== Exo84 Exocyst complex component 8 in Drosophila melanogaster [Q7KRZ3] ==

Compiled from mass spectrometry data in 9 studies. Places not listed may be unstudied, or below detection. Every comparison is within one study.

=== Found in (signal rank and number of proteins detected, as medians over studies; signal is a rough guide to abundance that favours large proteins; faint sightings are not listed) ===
• S2R+ cells: no. 1600 of 4200 (1 study)
• prepupa: no. 3200 of 6900 (1 study)
• head: no. 2900 of 5800 (2 studies, 2800 to 3100)
• larva: no. 3300 of 5000 (1 study)
• testis: no. 3800 of 5700 (1 study)

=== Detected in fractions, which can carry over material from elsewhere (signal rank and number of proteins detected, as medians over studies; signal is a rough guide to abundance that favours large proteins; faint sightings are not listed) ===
• S2 cells, lipid droplets: no. 880 of 4100 (1 study)

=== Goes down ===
• dissected guts of adult female Drosophila melanogaster; P. entomophila infection (16 h) vs uninfected: 1.8× (n=5)
• indirect flight muscles of adult Drosophila melanogaster; salm knockdown vs wild type: 2.4× (n=2)

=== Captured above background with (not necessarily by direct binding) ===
• anti-GFP pull-downs from salivary glands of third instar Drosophila melanogaster larvae; MIM-Emerald pull-down vs yw control pull-down: 3.9× (n=4)